**PolD1, DNA polymerase delta catalytic subunit in Drosophila melanogaster**

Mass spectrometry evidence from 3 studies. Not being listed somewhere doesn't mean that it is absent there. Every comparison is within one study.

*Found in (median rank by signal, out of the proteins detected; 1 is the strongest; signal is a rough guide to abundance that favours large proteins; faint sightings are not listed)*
preblastoderm embryo extract: rank 320 of 2500 (1 study)
S2R+ cells: rank 1100 of 4200 (1 study)
embryo: rank 720 of 1600 (1 study)